HSP12 – Hsp12p, Candida albicans

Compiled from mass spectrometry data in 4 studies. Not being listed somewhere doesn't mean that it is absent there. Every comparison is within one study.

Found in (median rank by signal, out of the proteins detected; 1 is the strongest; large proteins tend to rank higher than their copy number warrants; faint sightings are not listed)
  cultured cells: rank 210 of 3600 (3 studies, 16 to 590)
  bone marrow-derived macrophages (Mus musculus with Candida albicans): rank 1600 of 9300 (1 study)

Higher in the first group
  Candida albicans cells; gid5 deletion vs wild type: 2.9× (n=3)

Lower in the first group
  Candida albicans SC5314 cells; Spider medium vs YNB minimal medium: 3.3× (n=4)